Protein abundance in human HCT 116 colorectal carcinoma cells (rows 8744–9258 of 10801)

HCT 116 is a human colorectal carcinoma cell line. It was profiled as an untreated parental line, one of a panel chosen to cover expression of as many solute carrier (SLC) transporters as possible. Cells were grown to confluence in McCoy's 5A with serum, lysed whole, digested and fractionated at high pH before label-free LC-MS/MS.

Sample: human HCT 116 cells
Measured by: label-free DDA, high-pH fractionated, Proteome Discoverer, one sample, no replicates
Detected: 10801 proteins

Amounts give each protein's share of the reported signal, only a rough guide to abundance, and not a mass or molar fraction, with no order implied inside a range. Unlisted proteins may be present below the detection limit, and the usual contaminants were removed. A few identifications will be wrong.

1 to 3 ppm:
ABTB1
ABTB3
ALDH1A2
ARHGEF3
ARL13B
ATG4D
ATP10D
ATXN7L3B
BCLAF3
BTN3A1
C15orf61
CAPN13
CAPRIN2
CCDC168
CFD
CHIC2
COLEC12
DLX5
DNAAF9
EFR3B
ENO3
ENTPD4
EPHB1
ERBB4
FA2H
FAM117B
FAM219B
FBXO17
FCRLA
FHIP1A
FOXO1
FRY
FSBP
FSD1L
GABPB2
GALNT16
GANC
GATA4
GCNT3
GET1
GGACT
GLI3
GPR39
GRAMD4
GSTT1
HMCN1
HYLS1
IMMP2L
IPMK
IRF4
LMX1B
METTL21A
METTL25B
MLF1
MPV17
MR1
MSANTD4
MSRB3
NAGS
NELL2
NFIB
NR6A1
OSBPL7
PAIP2B
PRMT6
RAB36
REG4
RINL
RNF11
RNF128
RNF130
RTN1
SERINC5
SETDB2
SLC23A2
SRF
ST3GAL2
ST3GAL5
STARD5
TAF11
TBX3
TFAP2A
TFAP2C
TLE4
TM2D3
TMEM135
TSPAN15
TSPAN9
UBE2Q2
VWDE
ZBTB38
ZC3H10
ZC3H11B
ZDHHC4
ZEB1
ZNF227
ZNF239
ZNF264
ZNF320
ZNF395
ZNF426
ZNF432
ZNF525
ZNF551
ZNF608
ZNF623
ZNF649
ZNF784
ZNRF3

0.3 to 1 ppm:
AASDH
ABCD4
ABHD15
ABHD17C
ABHD4
ACACB
ACOX2
ACVR1B
ADAM12
ADAM23
ADGRL1
ADIPOR2
AFMID
AGPAT4
AKAP5
AKAP7
ALPP
AMDHD1
ANAPC16
ANKH
ANKRD13B
ANKRD49
ANOS1
AP4S1
APLP1
ARHGAP44
ARHGEF37
ARL4A
ARMC7
ASIC1
ATG10
ATP6V1E2
ATXN7L1
B9D2
BBS4
BCHE
BCL2L14
BHMT2
BNIP2
BORCS8
BRF2
BRME1
BRWD3
BTBD7
BTBD8
C19orf44
C1orf210
C3orf33
C9orf85
CAPN9
CASTOR1
CAVIN2
CBARP
CBY1
CCDC167
CCNE2
CD36
CDC42EP3
CDKL1
CENPK
CEP162
CEP70
CEP83
CHST7
CILP
CKLF
CLCN5
CLDN23
CLSTN3
COPZ2
COX19
CPAMD8
CPLANE1
CRACDL
CRLF1
CRYM
CTHRC1
CTSV
CYB5D2
CYHR1
CYP2J2
CYTH4
DCAF4L2
DCLK2
DCLRE1C
DENND1B
DMGDH
DNAJC28
DOLK
DPH3
DTD2
DUSP16
ECHDC3
EFNA1
EFNB2
ELL3
ENPEP
ERN2
EVL
F2R
FAM110C
FAM117A
FAM135A
FAM151A
FAM171A2
FAM210B
FAM221A
FAM43A
FAM53B
FAM53C
FBXL2
FCGRT
FGF2
FICD
FILIP1
FKTN
FMO3
FNIP2
FOXB1
FOXC2
FRMD3
FUT6
FZD2
GAB1
GALC
GALNT13
GBP2
GCHFR
GGT5
GID4
GLI4
GLYATL2
GOLGA8A
GON7
GPX7
GREB1
GRIA1
GRIP1
GSDMB
GUCD1
GUCY2C
HAPSTR1
HBP1
HERPUD2
HEXD
HIPK1
HLA-F
HOXA1
HOXA5
HOXB7
HOXD8
HPDL
HPGD
HS3ST1
HS3ST3A1
ICAM5
IER2
IGFBP4
IL10RB
IL1B
IMMP1L
ING4
IQCJ-SCHIP1
ISG20
IVL
JMJD8
KCNN4
KCTD21
KCTD6
KHK
KIAA1958
KIF21B
KLHL20
LCORL
LETM2
LIMD2
LIME1
LMOD1
LOXL4
LPAR2
LRRC15
LRRC28
LRRK1
LY75
MAGEA6
MAGED4
MAP2K6
MAPDA
MARVELD1
MBNL3
MCEE
MCOLN1
MCOLN3
MDFIC
MDK
MEIS1
METTL6
MFSD12
MFSD6
MINDY4
MITF
MNX1
MPC1
MPDU1
MPHOSPH9
MPZL2
MYO1A
MYOM2
MYPN
NABP1
NEB
NEDD9
NEFL
NFE2L3
NGFR
NHLRC3
NKX2-5
NOS3
NOX1
NR1H3
NRP1
NUDT6
ODF2L
ORAI1
ORMDL2
PACRGL
PAH
PALMD
PANK1
PAQR3
PAQR9
PAX6
PBLD
PCDHB2
PCDHGC3
PCMTD2
PDCD1LG2
PDE3A
PDE7A
PEX11G
PEX26
PJA1
PKD1
PLCL1
PLCXD1
PLEKHO1
PPARD
PPDPF
PPM1E
PPP1R3F
PRAME
PRMT2
PTGS2
PXMP4
QPCT
RAB11FIP4
RAB17
RAD52
RAD9A
RARA
RASSF5
RBPMS2
RGN
RGPD2
RIPOR2
RNF121
RNF26
ROGDI
ROMO1
RTKN2
RTN4R
RUBCN
RWDD2A
S1PR3
SAMD11
SCMH1
SCN2A
SCUBE3
SDHAF1
SDHAF2
SEMA4G
SESN1
SETD9
SH3BGRL2
SH3GL2
SH3RF2
SHQ1
SIDT2
SLC16A6
SLC19A2
SLC22A5
SLC25A21
SLC30A3
SLC34A2
SLC35B3
SLC35C1
SLC44A3
SLC46A1
SLC6A17
SLC6A9
SLCO4C1
SLITRK1
SMDT1
SMIM8
SMUG1
SNRNP35
SNX10
SOX2
SOX5
SPAG6
SPATA33
SPIN2B
SPOCK2
SPOPL
SPPL2B
SPSB3
SRD5A3
SRGAP3
SSBP3
STAT5A
STAT5B
STEAP2
STK40
STOML1
SULF2
SULT1C2
SYNC
SYTL5
TAFAZZIN
TANGO2
TATDN2
TBKBP1
TBXAS1
TCEA2
TCEAL3
TEAD3
TFE3
TFEB
TFF3
TGDS
THAP3
TIGD5
TIMM10
TIMP2
TINAGL1
TMEM185B
TMEM200A
TMEM242
TMEM248
TMEM38B
TMEM39A
TMEM50A
TMEM51
TMEM62
TMEM64
TMEM94
TMPPE
TPGS2
TRAPPC6A
TRIM68
TTC22
UBB
UBTD2
UHMK1
USP12
USP46
USP53
VAV3
VEPH1
VTCN1
VWA5B2
WWC3
ZCCHC10
ZFP36
ZFP82
ZNF107
ZNF124
ZNF155
ZNF160
ZNF197
ZNF235
ZNF268
ZNF274
ZNF28
ZNF324B
ZNF410
ZNF420
ZNF484
ZNF502
ZNF518A
ZNF532
ZNF558
ZNF564
ZNF584
ZNF620
ZNF628
ZNF654
ZNF707
ZNF724
ZNF76
ZNF765
ZNF766
ZNF775
ZNF816
ZSCAN2
ZSCAN31